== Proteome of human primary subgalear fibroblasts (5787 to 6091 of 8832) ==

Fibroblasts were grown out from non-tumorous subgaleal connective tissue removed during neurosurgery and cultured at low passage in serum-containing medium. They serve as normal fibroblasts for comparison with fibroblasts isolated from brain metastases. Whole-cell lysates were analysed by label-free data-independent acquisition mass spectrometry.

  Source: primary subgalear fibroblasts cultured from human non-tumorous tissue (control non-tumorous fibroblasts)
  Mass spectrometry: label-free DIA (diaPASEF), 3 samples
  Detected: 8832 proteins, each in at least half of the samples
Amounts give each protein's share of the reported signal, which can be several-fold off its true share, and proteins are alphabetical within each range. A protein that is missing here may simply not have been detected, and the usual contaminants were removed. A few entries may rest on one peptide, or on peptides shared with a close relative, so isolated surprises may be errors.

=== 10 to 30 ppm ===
gene name	accession	protein
ABHD17B	Q5VST6	Alpha/beta hydrolase domain-containing protein 17B
ABT1	Q9ULW3	Activator of basal transcription 1
ACOT11	Q8WXI4	Acyl-coenzyme A thioesterase 11
AGPAT3	Q9NRZ7	1-acyl-sn-glycerol-3-phosphate acyltransferase gamma
ALKBH4	Q9NXW9	Alpha-ketoglutarate-dependent dioxygenase alkB homolog 4
ALPK2	Q86TB3	Alpha-protein kinase 2
AMACR	Q9UHK6	Alpha-methylacyl-CoA racemase
AMPD3	Q01432	AMP deaminase 3
ANKRD27	Q96NW4	Ankyrin repeat domain-containing protein 27
ANKZF1	Q9H8Y5	tRNA endonuclease ANKZF1
AQR	O60306	RNA helicase aquarius
ARHGAP29	Q52LW3	Rho GTPase-activating protein 29
ARID2	Q68CP9	AT-rich interactive domain-containing protein 2
ARK2N	Q96B23	Protein ARK2N
ASPA	P45381	Aspartoacylase
ATPAF1	Q5TC12	ATP synthase mitochondrial F1 complex assembly factor 1
BAIAP2L1	Q9UHR4	BAR/IMD domain-containing adapter protein 2-like 1
BBS9	Q3SYG4	Protein PTHB1
BLTP2	Q14667	Bridge-like lipid transfer protein family member 2
BMERB1	Q96MC5	bMERB domain-containing protein 1
BNIP3	Q12983	BCL2/adenovirus E1B 19 kDa protein-interacting protein 3
BORCS7	Q96B45	BLOC-1-related complex subunit 7
BTRC	Q9Y297	F-box/WD repeat-containing protein 1A
C1orf122	Q6ZSJ8	Uncharacterized protein C1orf122
C1orf43	Q9BWL3	Protein C1orf43
C4B	P0C0L5	Complement C4-B
C6orf120	Q7Z4R8	UPF0669 protein C6orf120
CARD19	Q96LW7	Caspase recruitment domain-containing protein 19
CARD6	Q9BX69	Caspase recruitment domain-containing protein 6
CASP8	Q14790	Caspase-8
CBX1	P83916	Chromobox protein homolog 1
CD14	P08571	Monocyte differentiation antigen CD14
CDC123	O75794	Translation initiation factor eIF2 assembly protein
CDK1	P06493	Cyclin-dependent kinase 1
CDK9	P50750	Cyclin-dependent kinase 9
CEBPB	P17676	CCAAT/enhancer-binding protein beta
CELF1	Q92879	CUGBP Elav-like family member 1
CEP250	Q9BV73	Centrosome-associated protein CEP250
CEP41	Q9BYV8	Centrosomal protein of 41 kDa
CFB	P00751	Complement factor B
CHAMP1	Q96JM3	Chromosome alignment-maintaining phosphoprotein 1
CHL1	O00533	Neural cell adhesion molecule L1-like protein
CIC	Q96RK0	Protein capicua homolog
CLCN6	P51797	H(+)/Cl(-) exchange transporter 6
CLIP3	Q96DZ5	CAP-Gly domain-containing linker protein 3
CLN6	Q9NWW5	Ceroid-lipofuscinosis neuronal protein 6
CLUAP1	Q96AJ1	Clusterin-associated protein 1
CNNM2	Q9H8M5	Metal transporter CNNM2
CNOT4	O95628	CCR4-NOT transcription complex subunit 4
CNOT6L	Q96LI5	CCR4-NOT transcription complex subunit 6-like
CNOT8	Q9UFF9	CCR4-NOT transcription complex subunit 8
COL5A2	P05997	Collagen alpha-2(V) chain
COQ5	Q5HYK3	2-methoxy-6-polyprenyl-1,4-benzoquinol methylase, mitochondrial
CORO2B	Q9UQ03	Coronin-2B
CPTP	Q5TA50	Ceramide-1-phosphate transfer protein
CRACR2A	Q9BSW2	EF-hand calcium-binding domain-containing protein 4B
CREB3L1	Q96BA8	Cyclic AMP-responsive element-binding protein 3-like protein 1
CSAD	Q9Y600	Cysteine sulfinic acid decarboxylase
CSTF1	Q05048	Cleavage stimulation factor subunit 1
CTSS	P25774	Cathepsin S
CTU2	Q2VPK5	Cytoplasmic tRNA 2-thiolation protein 2
CWC15	Q9P013	Spliceosome-associated protein CWC15 homolog
CWC22	Q9HCG8	Pre-mRNA-splicing factor CWC22 homolog
CYB561	P49447	Transmembrane ascorbate-dependent reductase CYB561
DAAM1	Q9Y4D1	Disheveled-associated activator of morphogenesis 1
DAB2IP	Q5VWQ8	Disabled homolog 2-interacting protein
DCAF13	Q9NV06	DDB1- and CUL4-associated factor 13
DGAT1	O75907	Diacylglycerol O-acyltransferase 1
DIS3L	Q8TF46	DIS3-like exonuclease 1
DIS3L2	Q8IYB7	DIS3-like exonuclease 2
DLC1	Q96QB1	Rho GTPase-activating protein 7
DMXL2	Q8TDJ6	DmX-like protein 2
DOLK	Q9UPQ8	Dolichol kinase
DPH5	Q9H2P9	Diphthine methyl ester synthase
DPP8	Q6V1X1	Dipeptidyl peptidase 8
EBF1	Q9UH73	Transcription factor COE1
EIF1AD	Q8N9N8	Probable RNA-binding protein EIF1AD
EIF4E3	Q8N5X7	Eukaryotic translation initiation factor 4E type 3
EIF4ENIF1	Q9NRA8	Eukaryotic translation initiation factor 4E transporter
ELAPOR2	A8MWY0	Endosome/lysosome-associated apoptosis and autophagy regulator family member 2
ELMO1	Q92556	Engulfment and cell motility protein 1
ELP4	Q96EB1	Elongator complex protein 4
EMILIN1	Q9Y6C2	EMILIN-1
EPHX2	P34913	Bifunctional epoxide hydrolase 2
ERAP2	Q6P179	Endoplasmic reticulum aminopeptidase 2
FAM32A	Q9Y421	Protein FAM32A
FARS2	O95363	Phenylalanine--tRNA ligase, mitochondrial
FBXO17	Q96EF6	F-box only protein 17
FDX1	P10109	Adrenodoxin, mitochondrial
FERRY3	Q9NQ89	Ferry endosomal RAB5 effector complex subunit 3
FKRP	Q9H9S5	Ribitol 5-phosphate transferase FKRP
FZD2	Q14332	Frizzled-2
GATB	O75879	Glutamyl-tRNA(Gln) amidotransferase subunit B, mitochondrial
GCFC2	P16383	Intron Large complex component GCFC2
GMEB2	Q9UKD1	Glucocorticoid modulatory element-binding protein 2
GNPTG	Q9UJJ9	N-acetylglucosamine-1-phosphotransferase subunit gamma
GTF2H2C	Q6P1K8	General transcription factor IIH subunit 2-like protein
GTF3C2	Q8WUA4	General transcription factor 3C polypeptide 2
HACD4	Q5VWC8	Very-long-chain (3R)-3-hydroxyacyl-CoA dehydratase 4
HDAC3	O15379	Histone deacetylase 3
HEXIM1	O94992	Protein HEXIM1
HLA-DRA	P01903	HLA class II histocompatibility antigen, DR alpha chain
HMGN5	P82970	High mobility group nucleosome-binding domain-containing protein 5
HOOK1	Q9UJC3	Protein Hook homolog 1
HOOK2	Q96ED9	Protein Hook homolog 2
IFIH1	Q9BYX4	Interferon-induced helicase C domain-containing protein 1
IFT52	Q9Y366	Intraflagellar transport protein 52 homolog
IKBKE	Q14164	Inhibitor of nuclear factor kappa-B kinase subunit epsilon
IMP4	Q96G21	U3 small nucleolar ribonucleoprotein protein IMP4
IMPDH1	P20839	Inosine-5'-monophosphate dehydrogenase 1
INTS10	Q9NVR2	Integrator complex subunit 10
INTS14	Q96SY0	Integrator complex subunit 14
INTS4	Q96HW7	Integrator complex subunit 4
INTS7	Q9NVH2	Integrator complex subunit 7
ITPKB	P27987	Inositol-trisphosphate 3-kinase B
JAK2	O60674	Tyrosine-protein kinase JAK2
JOSD1	Q15040	Josephin-1
KCNAB2	Q13303	Voltage-gated potassium channel subunit beta-2
KCNMA1	Q12791	Calcium-activated potassium channel subunit alpha-1
KDM3A	Q9Y4C1	Lysine-specific demethylase 3A
KIF1A	Q12756	Kinesin-like protein KIF1A
LDHD	Q86WU2	Probable D-lactate dehydrogenase, mitochondrial
LMBRD2	Q68DH5	G-protein coupled receptor-associated protein LMBRD2
LRRC41	Q15345	Leucine-rich repeat-containing protein 41
LSM14B	Q9BX40	Protein LSM14 homolog B
LYSMD2	Q8IV50	LysM and putative peptidoglycan-binding domain-containing protein 2
LZTR1	Q8N653	Leucine-zipper-like transcriptional regulator 1
MAD2L1BP	Q15013	MAD2L1-binding protein
MAFF	Q9ULX9	Transcription factor MafF
MAFK	O60675	Transcription factor MafK
MAGI1	Q96QZ7	Membrane-associated guanylate kinase, WW and PDZ domain-containing protein 1
MAP2	P11137	Microtubule-associated protein 2
MAP2K7	O14733	Dual specificity mitogen-activated protein kinase kinase 7
MAP3K2	Q9Y2U5	Mitogen-activated protein kinase kinase kinase 2
MAPK13	O15264	Mitogen-activated protein kinase 13
MAST2	Q6P0Q8	Microtubule-associated serine/threonine-protein kinase 2
MBD1	Q9UIS9	Methyl-CpG-binding domain protein 1
MDFIC	Q9P1T7	MyoD family inhibitor domain-containing protein
MED12	Q93074	Mediator of RNA polymerase II transcription subunit 12
MED12L	Q86YW9	Mediator of RNA polymerase II transcription subunit 12-like protein
MGAT4C	Q9UBM8	Alpha-1,3-mannosyl-glycoprotein 4-beta-N-acetylglucosaminyltransferase C
MLF2	Q15773	Myeloid leukemia factor 2
MLYCD	O95822	Malonyl-CoA decarboxylase, mitochondrial
MMTAG2	Q9BU76	Multiple myeloma tumor-associated protein 2
MOCS3	O95396	Adenylyltransferase and sulfurtransferase MOCS3
MORC3	Q14149	MORC family CW-type zinc finger protein 3
MPPE1	Q53F39	Metallophosphoesterase 1
MRGBP	Q9NV56	MRG/MORF4L-binding protein
MRPL32	Q9BYC8	Large ribosomal subunit protein bL32m
MRPS18C	Q9Y3D5	Small ribosomal subunit protein bS18m
MTIF3	Q9H2K0	Translation initiation factor IF-3, mitochondrial
MTMR12	Q9C0I1	Myotubularin-related protein 12
MX1	P20591	Interferon-induced GTP-binding protein Mx1
NANP	Q8TBE9	N-acylneuraminate-9-phosphatase
NBEAL1	Q6ZS30	Neurobeachin-like protein 1
NCOR2	Q9Y618	Nuclear receptor corepressor 2
NDN	Q99608	Necdin
NFATC2IP	Q8NCF5	NFATC2-interacting protein
NFXL1	Q6ZNB6	NF-X1-type zinc finger protein NFXL1
NHERF2	Q15599	Na(+)/H(+) exchange regulatory cofactor NHE-RF2
NIP7	Q9Y221	60S ribosome subunit biogenesis protein NIP7 homolog
NIPBL	Q6KC79	Nipped-B-like protein
NKIRAS2	Q9NYR9	NF-kappa-B inhibitor-interacting Ras-like protein 2
NME6	O75414	Nucleoside diphosphate kinase 6
NME7	Q9Y5B8	Nucleoside diphosphate kinase homolog 7
NOD1	Q9Y239	Nucleotide-binding oligomerization domain-containing protein 1
NOL6	Q9H6R4	Nucleolar protein 6
NPRL3	Q12980	GATOR1 complex protein NPRL3
NR2F2	P24468	COUP transcription factor 2
NRM	Q8IXM6	Nurim
NSUN4	Q96CB9	5-cytosine rRNA methyltransferase NSUN4
NUDT12	Q9BQG2	NAD-capped RNA hydrolase NUDT12
NUDT14	O95848	Uridine diphosphate glucose pyrophosphatase NUDT14
OBSL1	O75147	Obscurin-like protein 1
OLFML3	Q9NRN5	Olfactomedin-like protein 3
OSMR	Q99650	Oncostatin-M-specific receptor subunit beta
OSR2	Q8N2R0	Protein odd-skipped-related 2
P2RX7	Q99572	P2X purinoceptor 7
PAG1	Q9NWQ8	Phosphoprotein associated with glycosphingolipid-enriched microdomains 1
PCDHGA11	Q9Y5H2	Protocadherin gamma-A11
PCDHGA4	Q9Y5G9	Protocadherin gamma-A4
PCMTD2	Q9NV79	Protein-L-isoaspartate O-methyltransferase domain-containing protein 2
PCNT	O95613	Pericentrin
PDCL	Q13371	Phosducin-like protein
PDF	Q9HBH1	Peptide deformylase, mitochondrial
PDK1	Q15118	[Pyruvate dehydrogenase (acetyl-transferring)] kinase isozyme 1, mitochondrial
PDRG1	Q9NUG6	p53 and DNA damage-regulated protein 1
PGAP4	Q9BRR3	GPI-N-acetylgalactosamine transferase PGAP4
PIGB	Q92521	GPI alpha-1,2-mannosyltransferase 3
PIK3CB	P42338	Phosphatidylinositol 4,5-bisphosphate 3-kinase catalytic subunit beta isoform
PLEKHA1	Q9HB21	Pleckstrin homology domain-containing family A member 1
PLEKHA8	Q96JA3	Pleckstrin homology domain-containing family A member 8
PLEKHG4	Q58EX7	Puratrophin-1
PLXDC2	Q6UX71	Plexin domain-containing protein 2
PNPLA2	Q96AD5	Patatin-like phospholipase domain-containing protein 2
POLR1A	O95602	DNA-directed RNA polymerase I subunit RPA1
POLR1F	Q3B726	DNA-directed RNA polymerase I subunit RPA43
POLR1G	O15446	DNA-directed RNA polymerase I subunit RPA34
POLR3C	Q9BUI4	DNA-directed RNA polymerase III subunit RPC3
PPFIA4	O75335	Liprin-alpha-4
PPIP5K1	Q6PFW1	Inositol hexakisphosphate and diphosphoinositol-pentakisphosphate kinase 1
PPM1L	Q5SGD2	Protein phosphatase 1L
PPP1R3D	O95685	Protein phosphatase 1 regulatory subunit 3D
PPP1R3G	B7ZBB8	Protein phosphatase 1 regulatory subunit 3G
PPP2R1B	P30154	Serine/threonine-protein phosphatase 2A 65 kDa regulatory subunit A beta isoform
PRKCE	Q02156	Protein kinase C epsilon type
PRR14	Q9BWN1	Proline-rich protein 14
PTRH1	Q86Y79	Peptidyl-tRNA hydrolase
RAB3D	O95716	Ras-related protein Rab-3D
RALBP1	Q15311	RalA-binding protein 1
RANBP10	Q6VN20	Ran-binding protein 10
RASAL2	Q9UJF2	Ras GTPase-activating protein nGAP
RBM15B	Q8NDT2	Putative RNA-binding protein 15B
RBM19	Q9Y4C8	Probable RNA-binding protein 19
REPIN1	Q9BWE0	DNA-binding protein REPIN1
RFC2	P35250	Replication factor C subunit 2
RFC3	P40938	Replication factor C subunit 3
RGL1	Q9NZL6	Ral guanine nucleotide dissociation stimulator-like 1
RIPK3	Q9Y572	Receptor-interacting serine/threonine-protein kinase 3
RLIG1	Q8N999	RNA ligase 1
RNF123	Q5XPI4	E3 ubiquitin-protein ligase RNF123
RNF141	Q8WVD5	RING finger protein 141
RNF185	Q96GF1	E3 ubiquitin-protein ligase RNF185
RNF24	Q9Y225	RING finger protein 24
RPL22L1	Q6P5R6	Ribosomal protein eL22-like
RPS6KC1	Q96S38	Ribosomal protein S6 kinase delta-1
RRP7A	Q9Y3A4	Ribosomal RNA-processing protein 7 homolog A
RUNX1	Q01196	Runt-related transcription factor 1
SAT2	Q96F10	Thialysine N-epsilon-acetyltransferase
SCARA3	Q6AZY7	Scavenger receptor class A member 3
SCARA5	Q6ZMJ2	Scavenger receptor class A member 5
SELENON	Q9NZV5	Selenoprotein N
SEPHS2	Q99611	Selenide, water dikinase 2
SETMAR	Q53H47	Histone-lysine N-methyltransferase SETMAR
SETX	Q7Z333	Probable helicase senataxin
SFN	P31947	14-3-3 protein sigma
SIN3B	O75182	Paired amphipathic helix protein Sin3b
SLC23A2	Q9UGH3	Solute carrier family 23 member 2
SLC2A11	Q9BYW1	Solute carrier family 2, facilitated glucose transporter member 11
SLC2A13	Q96QE2	Proton myo-inositol cotransporter
SLC30A5	Q8TAD4	Proton-coupled zinc antiporter SLC30A5
SLC39A7	Q92504	Zinc transporter SLC39A7
SLC46A1	Q96NT5	Proton-coupled folate transporter
SLC7A14	Q8TBB6	Solute carrier family 7 member 14
SLC9B2	Q86UD5	Sodium/hydrogen exchanger 9B2
SMG6	Q86US8	Telomerase-binding protein EST1A
SNAP47	Q5SQN1	Synaptosomal-associated protein 47
SNX14	Q9Y5W7	Sorting nexin-14
SNX24	Q9Y343	Sorting nexin-24
SPC25	Q9HBM1	Kinetochore protein Spc25
SPHK2	Q9NRA0	Sphingosine kinase 2
STARD10	Q9Y365	START domain-containing protein 10
STAT5B	P51692	Signal transducer and activator of transcription 5B
STK11	Q15831	Serine/threonine-protein kinase STK11
STOML1	Q9UBI4	Stomatin-like protein 1
SUGCT	Q9HAC7	Succinyl-CoA:glutarate CoA-transferase
SV2A	Q7L0J3	Synaptic vesicle glycoprotein 2A
SYNRG	Q9UMZ2	Synergin gamma
TAMM41	Q96BW9	Phosphatidate cytidylyltransferase, mitochondrial
TBPL1	P62380	TATA box-binding protein-like 1
TFPI	P10646	Tissue factor pathway inhibitor
TFPI2	P48307	Tissue factor pathway inhibitor 2
TGFB1	P01137	Transforming growth factor beta-1 proprotein
TGFBR1	P36897	TGF-beta receptor type-1
TIMM17B	O60830	Mitochondrial import inner membrane translocase subunit Tim17-B
TIMM21	Q9BVV7	Mitochondrial import inner membrane translocase subunit Tim21
TMEM106A	Q96A25	Transmembrane protein 106A
TMEM126B	Q8IUX1	Complex I assembly factor TMEM126B, mitochondrial
TMEM168	Q9H0V1	Transmembrane protein 168
TMEM209	Q96SK2	Transmembrane protein 209
TMEM243	Q9BU79	Transmembrane protein 243
TNRC6B	Q9UPQ9	Trinucleotide repeat-containing gene 6B protein
TOMM40L	Q969M1	Mitochondrial import receptor subunit TOM40B
TRAF3	Q13114	TNF receptor-associated factor 3
TRIM33	Q9UPN9	E3 ubiquitin-protein ligase TRIM33
TRMT6	Q9UJA5	tRNA (adenine(58)-N(1))-methyltransferase non-catalytic subunit TRM6
TSPAN14	Q8NG11	Tetraspanin-14
TTC4	O95801	Tetratricopeptide repeat protein 4
TTC5	Q8N0Z6	Tetratricopeptide repeat protein 5
TTC7A	Q9ULT0	Tetratricopeptide repeat protein 7A
TTF2	Q9UNY4	Transcription termination factor 2
TWIST2	Q8WVJ9	Twist-related protein 2
TXNDC16	Q9P2K2	Thioredoxin domain-containing protein 16
UBASH3B	Q8TF42	Ubiquitin-associated and SH3 domain-containing protein B
UBE2G2	P60604	Ubiquitin-conjugating enzyme E2 G2
UCK2	Q9BZX2	Uridine-cytidine kinase 2
UNC79	Q9P2D8	Protein unc-79 homolog
UQCR10	Q9UDW1	Cytochrome b-c1 complex subunit 9
USP28	Q96RU2	Ubiquitin carboxyl-terminal hydrolase 28
USP35	Q9P2H5	Ubiquitin carboxyl-terminal hydrolase 35
VGLL3	A8MV65	Transcription cofactor vestigial-like protein 3
VSTM4	Q8IW00	V-set and transmembrane domain-containing protein 4
WBP4	O75554	WW domain-binding protein 4
WDR45	Q9Y484	WD repeat domain phosphoinositide-interacting protein 4
WDR55	Q9H6Y2	WD repeat-containing protein 55
WDR75	Q8IWA0	WD repeat-containing protein 75
WRNIP1	Q96S55	ATPase WRNIP1
XPA	P23025	DNA repair protein complementing XP-A cells
XPNPEP2	O43895	Xaa-Pro aminopeptidase 2
ZFAND1	Q8TCF1	AN1-type zinc finger protein 1
ZFTRAF1	P0DTL6	Zinc finger TRAF-type-containing protein 1
ZHX2	Q9Y6X8	Zinc fingers and homeoboxes protein 2
ZNF324	O75467	Zinc finger protein 324A
ZNF579	Q8NAF0	Zinc finger protein 579
ZWILCH	Q9H900	Protein zwilch homolog